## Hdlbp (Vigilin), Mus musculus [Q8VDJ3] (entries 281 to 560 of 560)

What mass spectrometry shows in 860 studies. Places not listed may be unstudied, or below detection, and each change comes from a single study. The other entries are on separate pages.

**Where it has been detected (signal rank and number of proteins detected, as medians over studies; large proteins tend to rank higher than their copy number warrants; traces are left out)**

- cortical cultures: rank 1100 of 4200 (1 study)
- splenic red pulp macrophages: rank 1400 of 6400 (1 study)
- skeletal muscle: rank 1100 of 3700 (12 studies, middle half 740 to 1600)
- triceps brachii muscle: rank 790 of 2000 (1 study)
- brain endothelial cells: rank 1200 of 4300 (5 studies, 480 to 1300)
- intestinal smooth muscle: rank 560 of 960 (1 study)
- heart infarct border zone: rank 980 of 2900 (1 study)
- metaphase II oocytes: rank 740 of 1600 (1 study)
- bone marrow-derived dendritic cells: rank 1000 of 2900 (2 studies, 910 to 1100)
- cortico-hippocampal neurons: rank 1200 of 3800 (1 study)
- extensor digitorum longus muscle: rank 1100 of 3400 (2 studies, 700 to 1500)
- frontal cortex: rank 1400 of 5400 (2 studies, 1300 to 1400)
- pelvis: rank 1500 of 6100 (1 study)
- bone marrow: rank 1300 of 4400 (4 studies, 580 to 1500)
- cerebellum: rank 1300 of 4500 (10 studies, middle half 880 to 1600)
- synovial fluid cells: rank 1100 of 3100 (1 study)
- brain: rank 1300 of 4700 (44 studies, middle half 580 to 1800)
- bone marrow-derived macrophages (Mus musculus with Mycobacterium avium): rank 900 of 2100 (1 study)
- sperm: rank 1300 of 4600 (2 studies, 910 to 1700)
- 2-cell embryo: rank 840 of 1800 (2 studies, 770 to 910)
- morula: rank 970 of 2400 (4 studies, 690 to 1200)
- 8-cell embryo: rank 870 of 1900 (4 studies, 760 to 1300)
- aortic root: rank 1000 of 2400 (1 study)
- trachea: rank 730 of 1300 (1 study)
- cerebral cortex: rank 1400 of 4800 (14 studies, middle half 940 to 1600)
- superior mesenteric artery: rank 1000 of 2400 (1 study)
- gastrocnemius muscle: rank 1200 of 3100 (6 studies, 100 to 1800)
- calvaria: rank 1400 of 4600 (1 study)
- 4-cell embryo: rank 960 of 2000 (3 studies, 740 to 1200)
- pre-B cells: rank 1200 of 3000 (2 studies, 510 to 1800)
- Hepa 1-6 cells: rank 1700 of 6100 (2 studies, 610 to 2800)
- cortical cultures (Mus musculus with Human alphaherpesvirus 1): rank 1400 of 4100 (1 study)
- hippocampus: rank 1500 of 4400 (39 studies, middle half 990 to 1900)
- medial prefrontal cortex: rank 1100 of 2400 (1 study)
- bone marrow-derived dendritic cells (Mus musculus with Murine coronavirus): rank 1100 of 2600 (1 study)
- monocytic MDSCs: rank 960 of 1900 (1 study)
- soleus muscle: rank 1500 of 4500 (6 studies, 770 to 1900)
- spinal cord: rank 1300 of 3300 (5 studies, 320 to 1400)
- corpus callosum: rank 1600 of 5100 (2 studies, 1500 to 1700)
- back skin dermis: rank 980 of 1900 (1 study)
- primary neurons: rank 2200 of 9200 (1 study)
- tibialis anterior muscle: rank 1000 of 2000 (3 studies, 770 to 1300)
- round spermatids: rank 1700 of 5200 (1 study)
- lung neutrophils: rank 1500 of 4000 (2 studies)
- olfactory bulb: rank 1400 of 3600 (3 studies, 1300 to 1900)
- renal proximal tubule cells: rank 1100 of 2000 (1 study)
- ear dermis: rank 1100 of 2000 (1 study)
- reticulocytes: rank 1200 of 2500 (1 study)
- dentate gyrus granule cell layer: rank 1500 of 3700 (1 study)
- ventral tegmental area: rank 1500 of 3200 (1 study)
- quadriceps muscle: rank 1700 of 4000 (3 studies, 660 to 1800)
- marginal zone B cells: rank 1900 of 4900 (1 study)
- splenic marginal zone B cells: rank 1900 of 4900 (1 study)
- hypothalamus: rank 2100 of 6200 (6 studies, 1800 to 2500)
- cortex: rank 1800 of 4200 (3 studies, 1300 to 4500)
- liver-recruited macrophages: rank 1900 of 4600 (1 study)
- blood plasma: rank 1400 of 2400 (1 study)
- nucleus accumbens: rank 2100 of 5400 (1 study)
- blood myeloid cells: rank 2300 of 6000 (1 study)
- saliva: rank 1600 of 2700 (1 study)
- fetal liver HSPCs: rank 1700 of 3300 (1 study)
- rectus femoris muscle: rank 1600 of 2700 (1 study)
- cerebrospinal fluid: rank 1800 of 2800 (1 study)
- mammary xenograft tumor (Homo sapiens with Mus musculus): rank 4000 of 8100 (1 study)

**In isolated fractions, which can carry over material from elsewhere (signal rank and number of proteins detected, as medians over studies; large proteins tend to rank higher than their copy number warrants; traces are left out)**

- liver, nuclear extract: rank 48 of 6500 (1 study)
- embryonic fibroblasts, chromatin gradient fraction 5: rank 16 of 570 (1 study)
- liver, post-nuclear supernatant: rank 46 of 3800 (1 study)
- liver, extracellular matrix: rank 53 of 2800 (1 study)
- embryonic fibroblasts, membranes: rank 81 of 3700 (1 study)
- macrophages, ribosomes: rank 51 of 1400 (1 study)
- pancreas, soluble fraction: rank 91 of 4000 (1 study)
- primary hepatocytes, insoluble fraction: rank 68 of 2200 (1 study)
- heart left ventricle, soluble fraction: rank 100 of 3800 (1 study)
- iKras PDAC cells, RNA-bound proteins (OOPS interface): rank 87 of 2200 (1 study)
- primary myoblasts, cytoplasm: rank 140 of 3800 (1 study)
- J774 macrophages, light membranes: rank 130 of 3100 (1 study)
- intestinal organoids, mitochondria: rank 160 of 2700 (1 study)
- liver, cytoplasm: rank 260 of 6600 (1 study)
- kidney, nuclear extract: rank 280 of 7200 (1 study)
- lung, nuclear extract: rank 300 of 7400 (1 study)
- retina photoreceptor segments, photoreceptor segments: rank 210 of 3000 (1 study)
- cerebral cortex, synaptic fraction: rank 160 of 1700 (1 study)
- embryonic fibroblasts, chromatin gradient fraction 4: rank 180 of 1900 (1 study)
- embryonic fibroblasts, cytoplasm: rank 200 of 2000 (1 study)
- MH-S cells, extracellular vesicles: rank 310 of 4300 (1 study)
- pancreas, extracellular matrix-enriched fraction: rank 170 of 1200 (1 study)
- heart, decellularized extracellular matrix: rank 260 of 2600 (1 study)
- liver, nucleus: rank 290 of 2800 (1 study)
- heart, membranes: rank 380 of 4900 (1 study)
- embryonic fibroblasts, chromatin gradient fraction 2: rank 240 of 1900 (1 study)
- C2C12 cells, cytoplasm: rank 470 of 6900 (1 study)
- GT1-7 cells, light organelle pellet: rank 360 of 3500 (1 study)
- pancreas, peptide fraction (molecular weight cut-off filtrate): rank 140 of 510 (1 study)
- spleen, integral membranes: rank 300 of 2200 (1 study)
- small intestinal epithelial cells, cytosol: rank 490 of 4900 (1 study)
- GT1-7 cells, mitochondria: rank 410 of 3400 (1 study)
- embryonic stem cells, nuclear extract: rank 390 of 2700 (1 study)
- stem cells, chromatin: rank 510 of 4600 (1 study)
- liver, mitochondria: rank 350 of 2100 (4 studies, 83 to 380)
- iKras PDAC cells, OOPS organic phase: rank 390 of 2600 (1 study)
- epiblast stem cells, chromatin: rank 490 of 4000 (1 study)
- retina outer nuclear layer, outer nuclear layer: rank 440 of 3200 (1 study)
- prostate dorsolateral lobe, extracellular matrix: rank 270 of 1200 (1 study)
- brown adipose tissue, mitochondria: rank 520 of 4300 (1 study)
- embryonic stem cells, nucleus: rank 600 of 5400 (2 studies, 420 to 780)
- mesothelial cells, membranes: rank 640 of 6000 (1 study)
- MC38 cells, culture medium: rank 350 of 1800 (1 study)
- embryonic stem cells, cytosol: rank 490 of 3300 (1 study)
- mesothelial cells, cytosol: rank 560 of 4200 (1 study)
- hepatic stellate cells, cytosol: rank 490 of 3100 (1 study)
- bone marrow, cytoplasm: rank 750 of 7300 (1 study)
- retina, membranes: rank 580 of 4200 (1 study)
- brown adipocytes, mitochondria: rank 520 of 3200 (1 study)
- primary hepatocytes, culture medium: rank 500 of 2900 (1 study)
- brain, pericentric heterochromatin: rank 500 of 2800 (1 study)
- brain, nucleus: rank 540 of 3100 (1 study)
- tail tendon, soluble fraction: rank 500 of 2600 (1 study)
- astrocytes, culture medium: rank 580 of 3400 (1 study)
- gastrocnemius muscle, soluble fraction: rank 680 of 4300 (1 study)
- SCLC cells, extracellular vesicles: rank 500 of 2300 (1 study)
- hippocampus, synaptosomes: rank 740 of 4800 (3 studies, 700 to 1700)
- brain, synaptic vesicles: rank 600 of 3100 (1 study)
- bone marrow, membranes: rank 1000 of 8500 (1 study)
- cerebral cortex, synaptoneurosomes: rank 1000 of 8600 (1 study)
- liver, membranes: rank 640 of 3500 (1 study)
- liver, pericentric heterochromatin: rank 510 of 2100 (1 study)
- brain, membranes: rank 720 of 4300 (2 studies, 600 to 840)
- early differentiated embryonic stem cells, chromatin: rank 730 of 4200 (1 study)
- RAW264.7 cells, phagosomes: rank 620 of 2800 (1 study)
- inferior colliculus, synaptosome-enriched P2 fraction: rank 890 of 4700 (1 study)
- kidney, extracted fraction: rank 630 of 2300 (1 study)
- cancer-associated fibroblasts, culture medium: rank 790 of 3400 (1 study)
- lung, extracellular vesicles: rank 910 of 3600 (1 study)
- cerebral cortex, synaptosomes: rank 1300 of 6400 (2 studies, 700 to 1800)
- frontal cortex, synaptosomes: rank 880 of 3000 (1 study)
- brain and spinal cord, myelin: rank 1100 of 4400 (1 study)
- small intestinal epithelial cells, membranes: rank 1300 of 6400 (1 study)
- hepatic stellate cells, membranes: rank 1100 of 3900 (1 study)
- brain microvessels, microvascular fragments: rank 1700 of 9100 (1 study)
- C2C12 cells, nucleus: rank 1500 of 5800 (1 study)
- striatum, synaptosomes: rank 1800 of 7800 (1 study)
- cerebral cortex, cytosol: rank 1900 of 8200 (1 study)
- cortical neuron soma, soma: rank 1600 of 5800 (1 study)
- embryonic stem cells, chromatin: rank 1700 of 5700 (2 studies, 1000 to 2300)
- gonadal white adipocytes, culture medium: rank 1900 of 6900 (1 study)

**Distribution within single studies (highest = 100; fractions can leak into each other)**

- blastocyst 100, germinal vesicle oocytes 48, morula 24, metaphase II oocytes 20, down to 4-cell embryo 6
- liver 100, kidney 34, brain 22
- intestinal crypt (Paneth cell-enriched) 100, intestinal villus 45, intestinal smooth muscle 32
- thymus 100, spleen 68, kidney 53, lung 20
- blastocyst 100, MII oocytes 63, late 1-cell embryo 53, morula 52, down to 8-cell embryo 46
- liver 100, kidney 46, brain 29
- liver 100, stomach 62, small intestine 52, large intestine 52, down to skeletal muscle 14
- fractions of neural stem cells: cytosol 100, whole 70, nucleus 46
- fractions of 4T1 cells: large extracellular vesicles 100, blebbisomes 70, small extracellular vesicles 54, 2800 g pellet 38, down to motile vesicles 16

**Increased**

- aorta segments of adult male Apoe-/- mice; angiotensin II infusion vs saline: 1.9-fold (n=48)
- aorta segments of adult male Ldlr-/- mice; angiotensin II infusion vs saline: 2.4-fold (n=48)
- aorta of Ldlr-deficient mice; high-fat diet vs regular chow diet, 3 months: 1.5-fold (n=4)
- aorta of Ldlr-deficient mice; high-fat diet vs regular chow diet, 6 months: 1.9-fold (n=4)
- primary B cells from mouse lymph nodes, activated in culture; LPS + IL-4 stimulation vs naive: 3.4-fold (n=3)
- primary B cells from mouse lymph nodes; activated vs naive: 5.5-fold (n=3)
- CD19+ B cells sorted from lymph nodes of adult C57BL/6 mice; LPS and IL-4 (24 h) vs naive: 3.2-fold (n=3)
- splenic CD23+ B cells from mice, purified and stimulated in vitro; TLR9 ligand added vs none, in wild-type B cells stimulated with anti-IgM and anti-CD40: 1.5-fold (n=4)
- splenic CD23+ B cells from mice, purified and stimulated in vitro; TLR9 ligand added vs none, in Rock1 knockout B cells stimulated with anti-IgM and anti-CD40: 1.5-fold (n=4)
- B cells purified from lymph nodes of adult C57BL/6 mice; anti-CD40 (40 h) vs naive: 1.9-fold (n=3)
- B cells purified from lymph nodes of adult C57BL/6 mice; anti-CD40 + IL-4 (40 h) vs naive: 3-fold (n=3)
- B cells purified from lymph nodes of adult C57BL/6 mice; anti-IgM (40 h) vs naive: 3.4-fold (n=3)
- B cells purified from lymph nodes of adult C57BL/6 mice; anti-IgM + anti-CD40 (40 h) vs naive: 3.9-fold (n=3); this study has 2 more such comparisons
- membrane fraction of bone marrow cells from INR leukemic mice co-cultured with bone marrow endothelial cells; Compound 27 Elovl1 inhibitor (7 days) vs vehicle: 1.5-fold (n=3)
- flow-sorted bone marrow neutrophils of adult mice; Candida albicans infection (5 days) vs PBS injection: 1.7-fold (n=3)
- naive CD4 T cells sorted from lymph nodes of mice; 24 h anti-CD3/CD28 activation vs resting, wild type: 3.4-fold (n=3)
- primary CD4+ T cells from mice transduced with an empty vector; CD3/CD28 activation for 48 h vs non-stimulated, empty vector: 1.7-fold (n=4)
- CD8+ T cells from wild-type mice; CD3/CD28 stimulation for 48 h vs not stimulated, Foxk1 knockout: 2.9-fold (n=4)
- cochleae of male BALB/c mice vs cochleae of adult male BALB/c mice; neonatal vs normal-hearing adult: 2.5-fold (n=3)
- mouse embryonic stem cell-derived gastruloids; 48 h vs 0 h: 1.6-fold (n=3)
- mouse embryonic stem cell-derived gastruloids; 72 h vs 0 h: 1.6-fold (n=3)
- mouse embryonic stem cell-derived gastruloids; 96 h vs 0 h: 1.7-fold (n=3)
- mouse embryonic stem cell-derived gastruloids; 120 h vs 0 h: 1.6-fold (n=3)
- immortalized mouse macrophages with CRISPR MARCKS knockout; LPS (24 h) vs untreated, in MARCKS knockout cells: 1.6-fold (n=3)
- mini-gut organoids grown from mouse Lgr5+ intestinal stem cells in Matrigel; differentiated enterocyte-like state (Wnt inhibition with IWP-2) vs crypt-like state (Wnt stimulation with CHIR99021): 1.7-fold (n=3)
- mini-gut organoids grown in Matrigel from mouse Lgr5+ intestinal stem cells; differentiated (Wnt inhibition, IWP-2) vs crypt-like (Wnt stimulation, CHIR99021): 1.7-fold (n=3)
- mitochondria isolated from liver of adult C3H/HeJ mice; DEN-induced tumor vs saline-treated liver: 5.5-fold (n=8)
- mitochondria isolated from liver of adult C3H/HeJ mice; DEN-induced tumor vs nontumor tissue of DEN-treated mice: 6.8-fold (n=9)
- liver of BALB/c nude mice; SEKI melanoma xenograft cachexia vs tumour-free controls, females: 1.3-fold (n=2)
- cytoplasmic fraction of livers from 3-month-old C57BL/6 mice; p62 T352A knock-in vs p62 wild type, both with hepatocyte Atg7 knockout: 1.7-fold
- lung tissue of mice; bleomycin vs saline, in Vcan heterozygous mice: 1.8-fold (n=3)
- cultured primary mouse mast cells; IL-4 and IL-33 vs untreated: 1.6-fold (n=4)
- cultured primary mouse mast cells; IgE, IL-4 and IL-33 vs untreated: 1.5-fold (n=4)
- mouse oocytes and pre-implantation embryos, zona pellucida removed; morula vs 8-cell embryo: 2.6-fold (n=2)
- naive CD4+ T cells purified from spleens of mice; 24 h activation with anti-CD3/CD28 vs resting, young mice: 3.3-fold (n=3)
- oocytes isolated from mouse ovaries; postnatal day 5 vs day 2: 3.3-fold (n=6)
- flow-sorted splenic CD4+ T cells from Plasmodium chabaudi-infected mice at day 6 of infection; activated (CD11a-positive) vs control (CD11a-negative) CD4+ T cells, in wild-type mice: 3.1-fold (n=3)
- flow-sorted splenic CD4+ T cells from Plasmodium chabaudi-infected mice at day 6 of infection; activated (CD11a-positive) vs control (CD11a-negative) CD4+ T cells, in P2rx7 knockout mice: 4-fold (n=3)
- synaptic membrane fraction from striatum of mice; glutamatergic neuron-specific Fbxo7 knockout vs wild type: 1.5-fold (n=3)
- superior mesenteric artery of 14-week-old mice; smooth muscle-specific LRP1 knockout vs wild type: 1.8-fold (n=4)
- testes of adult mice; Mov10l1 conditional knockout vs littermate control: 1.5-fold (n=5)

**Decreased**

- splenic B cells from Cd23-cre mice activated for 24 h on CD40L-expressing feeder cells with IL-4; Eif4a1 knockout vs wild type: 1.5-fold (n=3)
- primary B cells from mouse lymph nodes; MYCi361 vs untreated, both activated: 1.6-fold (n=3)
- mouse Ba/F3 cells expressing FLT3-ITD with the insertion in the juxtamembrane domain; quizartinib (24 h) vs untreated: 1.8-fold (n=4)
- mouse Ba/F3 cells expressing FLT3-ITD with the insertion in the tyrosine kinase domain; quizartinib (24 h) vs untreated: 1.6-fold (n=4)
- subcellular fractions of mouse Ba/F3 cells expressing FLT3-ITD in the juxtamembrane domain; midostaurin (100 nM, 24 h) vs untreated: 2.3-fold (n=3)
- cultured mouse cells with mutant ZNG1 vs cultured mouse cells with wild-type ZNG1; ZNG1 mutant vs wild type, both with Beng50: 1.8-fold (n=4)
- cultured dorsal root ganglion explants of adult wild-type mice; oxaliplatin (50 uM, 48 h) vs vehicle: 1.8-fold (n=4)
- cultured dorsal root ganglion explants of adult wild-type mice; oxaliplatin (25 uM, 48 h) vs vehicle: 1.5-fold (n=4)
- mouse embryonic fibroblasts and early iPSC colonies during reprogramming with Yamanaka factors; CYLD-deficient vs wild-type, day 4 of reprogramming: 1.5-fold (n=3)
- mouse embryonic fibroblasts and early iPSC colonies during reprogramming with Yamanaka factors; day 3 vs day 0 of reprogramming, CYLD-deficient: 1.6-fold (n=3)
- organotypic hippocampal slice cultures from C57BL/6 mouse pups; Sindbis-eGFP vector (72 h) vs PBS injection: 2-fold (n=6)
- ultrapure mitochondria isolated from liver of adult male C57BL/6N mice on a chow diet; IMT vs vehicle, both on a chow diet: 2.1-fold (n=3)
- liver of mice; liver-specific Lonp1 knockout vs wild type: 1.6-fold (n=3)
- cytoplasmic fraction of livers from 3-month-old C57BL/6 mice; hepatocyte-specific Atg7 knockout vs control: 1.7-fold
- matrix vesicles isolated from extracellular matrix of MC3T3-E1 mouse osteoblast cultures; day 21 vs day 7 of osteogenic differentiation: 2.3-fold (n=3)
- oocyte-like cells (mini-oocytes) induced in culture from mouse embryonic stem cells vs fully grown oocytes collected from ovaries of mice; 4F mini-oocytes (day 21) vs in vivo fully grown oocytes: 2-fold (n=3)
- oocyte-like cells (mini-oocytes) induced in culture from mouse embryonic stem cells vs fully grown oocytes collected from ovaries of mice; 8F mini-oocytes (day 21) vs in vivo fully grown oocytes: 1.5-fold (n=3)
- neocortex lysate of CD-1 mice; E15.5 vs E14: 2.2-fold (n=3)
- mouse NIH-3T3 fibroblasts; valinomycin vs vehicle: 1.6-fold (n=3)
- islets of Langerhans from young adult mice; beta-cell Atg7 knockout vs littermate control: 1.4-fold (n=3)
- sciatic nerve of C57BL/6J mice; 14-week-old vs 4-week-old females: 1.6-fold (n=3)
- back skin of mice; old vs young: 1.5-fold (n=4)

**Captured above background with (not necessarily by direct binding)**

- RNA-bound peptides from brain cells of 12-week-old wild-type and R6/2 Huntington's disease model mice; UV cross-linked vs non-cross-linked, wild type: 35-fold (n=5)
- RNA-bound peptides from brain cells of 12-week-old wild-type and R6/2 Huntington's disease model mice; UV cross-linked vs non-cross-linked, R6/2 model: 43-fold (n=5)
- immunoprecipitates from E11.5 mouse embryos; IFT140 pull-down vs GFP control pull-down, in wild-type embryos: 7.7-fold (n=6)
- immunoprecipitates from E11.5 mouse embryos; IFT140 pull-down vs GFP control pull-down, in Wdr35 knockout embryos: 7.7-fold (n=6)
- streptavidin pull-downs of BirA*-fusion proximity labeling in mouse embryonic fibroblasts (MEFs); BirA*-Roquin-1 pull-down vs BirA* alone: 4.1-fold (n=4)
- anti-FLAG pull-downs from Eif4a2-knockout mouse embryonic stem cells; FLAG-Eif4a2 isoform 1 pull-down vs empty FLAG vector: 33-fold (n=3)
- anti-FLAG pull-downs from Eif4a2-knockout mouse embryonic stem cells; FLAG-Eif4a2 PTC pull-down vs empty FLAG vector: 2.2-fold (n=3)
- anti-HDAC6 pull-downs from mouse fibroblast cells; HDAC6 pull-down in wild-type vs HDAC6 knockout cells, both treated with cytochalasin D: 5.3-fold (n=3)
- anti-HDAC6 pull-downs from mouse fibroblast cells; HDAC6 pull-down in wild-type vs HDAC6 knockout cells, both infected with influenza A virus: 5.1-fold (n=3)
- TRAP eluates from hearts of RiboTag mice; HA ribosome pull-down vs control without HA, after transverse aortic constriction: 2-fold (n=4)
- GFP-Trap pull-downs from N-WASP CRISPR knockout mouse KPC pancreatic cancer cells stably expressing GFP or GFP-N-WASP; GFP-N-WASP pull-down vs GFP alone, both stimulated with LPA for 15 min: 2.1-fold (n=3)
- oligo-dT pull-downs of mRNA-bound proteins from mouse mIMCD-3 cells; UV-crosslinked vs non-crosslinked oligo-dT pull-down, normoxia: 2.6-fold (n=4)
- oligo-dT pull-downs of mRNA-bound proteins from mouse mIMCD-3 cells; UV-crosslinked vs non-crosslinked oligo-dT pull-down, hypoxia: 2.8-fold (n=3)
- sciatic nerve axoplasm of mice, pulled down with biotinylated RNA; B2 SINE 5' fragment RNA pull-down vs biotin-only pull-down: 2.8-fold (n=3)
- sciatic nerve axoplasm of mice, pulled down with biotinylated RNA; B2 SINE 3' fragment RNA pull-down vs biotin-only pull-down: 2.5-fold (n=3)

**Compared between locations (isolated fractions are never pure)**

- extracellular vesicles from mouse 4T1 breast cancer cells; MoVes vs small EVs: 2.9-fold lower (n=3)
- extracellular vesicles from mouse 4T1 breast cancer cells; MoVes vs large EVs: 7.1-fold lower (n=3)
- Mus musculus; isolated brain endothelial cells vs full brain tissue: 1.6-fold higher (n=4)
- Mus musculus; secretory progenitors and deep crypt secretory cells vs stem cells: 2.7-fold higher (n=3)
- Mus musculus; tuft cells vs secretory progenitors and deep crypt secretory cells: 3.4-fold lower (n=3)
- Mus musculus; dentate gyrus granule cells vs CA pyramidal cells: 1.7-fold lower (n=2)
- Mus musculus; distal vs proximal colon epithelium: 2-fold lower (n=4)
- Mus musculus; heart vs skeletal muscle: 2.5-fold lower (n=4)
- laser-capture microdissected regions of mouse small intestine; crypt region (Paneth cell-enriched) vs villi: 2-fold higher (n=3)
- laser-capture microdissected regions of mouse small intestine; crypt region (Paneth cell-enriched) vs smooth muscle: 3.1-fold higher (n=3)
- Mus musculus; kidney vs brain: 1.5-fold higher (n=2)
- Mus musculus; kidney vs brain: 1.6-fold higher (n=2)
- Mus musculus nuclear extract; kidney vs liver, ZT4: 4.9-fold lower (n=3)
- Mus musculus nuclear extract; kidney vs liver, ZT7: 3.9-fold lower (n=3)
- Mus musculus nuclear extract; kidney vs liver, ZT10: 3.7-fold lower (n=3)
- Mus musculus; Lgr5-high cells vs Lgr5-low cells: 1.8-fold lower (n=12)
- hepatocytes sorted by CD73 and E-cadherin from mouse liver; lobule layer 8 vs lobule layer 1: 1.5-fold higher (n=5)
- Mus musculus; liver vs kidney: 1.4-fold higher (n=4)
- Mus musculus; liver vs brain: 4.5-fold higher (n=2)
- Mus musculus; liver vs brain: 3.5-fold higher (n=2)
- Mus musculus; lung vs kidney: 2.9-fold lower (n=3)
- Mus musculus membranes; lung vs liver: 4.5-fold lower (n=3)
- Mus musculus nuclear extract; lung vs liver, ZT7: 7.5-fold lower (n=3)
- Mus musculus nuclear extract; lung vs liver, ZT10: 4.4-fold lower (n=3)
- Mus musculus; mesangial cells vs endothelial cells: 1.6-fold lower (n=5)
- mouse neural stem cells; nucleus vs whole cell input: 1.5-fold lower (n=4)
- mouse neural stem cells; nucleus vs cytosol: 2.2-fold lower (n=4)
- Mus musculus; sorted mast cells vs total peritoneal exudate cells: 2.1-fold lower (n=6)
- Mus musculus; pDC vs cDC2: 1.5-fold higher (n=4)
- Mus musculus; outer nuclear layer vs photoreceptor segments, in control mice: 2.5-fold lower (n=6)
- Mus musculus T-cell blasts; TIS vs parental cell lysate: 2.3-fold lower (n=3)
- Mus musculus T-cell blasts; exosomes vs parental cell lysate: 4.4-fold lower (n=3)
- Mus musculus T-cell blasts; exosomes vs parental cell lysate: 2.9-fold lower (n=3)

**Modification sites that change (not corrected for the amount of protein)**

- S1237 phosphorylation (Q8VDJ3): quiescent primary lung fibroblasts from mice, grown to confluence in culture; 450 mOsm/l medium vs 350 mOsm/l control, both at 37 °C: 1.4-fold lower (n=2)
- S1237 phosphorylation (Q8VDJ3): quiescent primary lung fibroblasts from mice, grown to confluence in culture; 32 °C vs 37 °C, both in 350 mOsm/l medium: 1.4-fold lower (n=2)
- S1247 phosphorylation (Q8VDJ3): ULK1/ULK2 double knockout mouse embryonic fibroblasts; human ULK1 re-expression vs vector control, both starved in HBSS: 6.1-fold higher (n=5)
- S31 phosphorylation (Q8VDJ3): quiescent primary lung fibroblasts from mice, grown to confluence in culture; 32 °C vs 37 °C, both in 350 mOsm/l medium: 1.3-fold lower (n=2)
- S645 phosphorylation (Q8VDJ3): Erk1-knockout, Erk2-null mouse embryonic stem cells expressing analogue-sensitive Erk2 Q103A and inducible cRAF-ErT2; 4OHT induction of cRAF-ErT2 (2 h) vs non-induced, both with DMSO: 9.6-fold higher (n=3)
- S645 phosphorylation (Q8VDJ3): Erk1-knockout, Erk2-null mouse embryonic stem cells expressing analogue-sensitive Erk2 Q103A and inducible cRAF-ErT2; 1-NM-PP1 vs DMSO pretreatment, both with 4OHT induction: 5.7-fold lower (n=3)
- S667 phosphorylation (Q8VDJ3): ULK1/ULK2 double knockout mouse embryonic fibroblasts; human ULK1 re-expression vs vector control, both starved in HBSS: 5-fold higher (n=5)
- S944 phosphorylation (Q8VDJ3): mouse 3T3-L1 adipocytes differentiated in culture; dexamethasone vs untreated, both unstimulated: 1.7-fold lower (n=4)
- Y437 phosphorylation (Q8VDJ3): liver of mice; partial hepatectomy vs control: 1.5-fold lower (n=7)
- Y437 phosphorylation (Q8VDJ3): mouse NMuMG mammary epithelial cells stably expressing the indicated construct; full-length Fgfr2 overexpression vs GFP: quantified only in Fgfr2-FL (n=4)
- Y437 phosphorylation (Q8VDJ3): mouse NMuMG mammary epithelial cells stably expressing the indicated construct; Fgfr2 lacking exon 18 overexpression vs GFP: quantified only in Fgfr2-dE18 (n=4)
- Y437 phosphorylation (Q8VDJ3): mouse NMuMG mammary epithelial cells stably expressing the indicated construct; Fgfr2 lacking exon 18 vs full-length Fgfr2: 2-fold higher (n=4)
- Y804 phosphorylation (Q8VDJ3): mouse NMuMG mammary epithelial cells stably expressing the indicated construct; full-length Fgfr2 overexpression vs GFP: quantified only in Fgfr2-FL (n=4)
- Y804 phosphorylation (Q8VDJ3): mouse NMuMG mammary epithelial cells stably expressing the indicated construct; Fgfr2 lacking exon 18 overexpression vs GFP: quantified only in Fgfr2-dE18 (n=4)
- Y804 phosphorylation (Q8VDJ3): mouse NMuMG mammary epithelial cells stably expressing the indicated construct; Fgfr2 lacking exon 18 vs full-length Fgfr2: 2.6-fold higher (n=4)